Uhrf2 – E3 ubiquitin-protein ligase UHRF, Rattus norvegicus [D3ZK36]

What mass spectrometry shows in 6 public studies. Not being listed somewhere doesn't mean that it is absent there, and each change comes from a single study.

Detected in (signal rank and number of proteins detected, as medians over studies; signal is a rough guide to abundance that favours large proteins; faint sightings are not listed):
- heart primordium	rank 2200 of 7200 (1 study)
- R28 cells	rank 1800 of 4200 (1 study)
- primitive heart tube	rank 3100 of 7100 (1 study)
- INS-1E cells	rank 3900 of 10000 (1 study)
- INS-1 cells	rank 2900 of 5000 (1 study)

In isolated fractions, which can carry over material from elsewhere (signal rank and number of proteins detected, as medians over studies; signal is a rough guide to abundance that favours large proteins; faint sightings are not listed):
- INS-1E cells, nucleus	rank 1500 of 9300 (1 study)
- INS-1E cells, membranes	rank 2200 of 9300 (1 study)

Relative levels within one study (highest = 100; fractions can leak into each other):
- tumor cell spheroids 100, microvascular fragment spheroids 45, angiotumoroids 31
- fractions of INS-1E cells: nucleus 100, membranes 41, whole 18, cytoplasm 5

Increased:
- colonic epithelial cells isolated from male Wistar Munich rats | bile acid diet (1% w/w, 10 days) vs control diet | 1.4× (n=5)

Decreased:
- angiotumoroids of primary rat breast tumor cells co-cultured with adipose-derived microvascular fragments in low-attachment culture vs spheroids of primary rat breast tumor cells grown in low-attachment culture | angiotumoroid (tumor cells plus microvascular fragments) vs tumor cell spheroid | 3.2× (n=4)

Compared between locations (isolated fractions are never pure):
- Rattus norvegicus INS-1E cells | cytoplasm vs total lysate | 6× lower (n=3)
- Rattus norvegicus INS-1E cells | membrane fraction vs total lysate | 1.8× higher (n=3)
- Rattus norvegicus INS-1E cells | nucleus vs total lysate | 5.2× higher (n=3)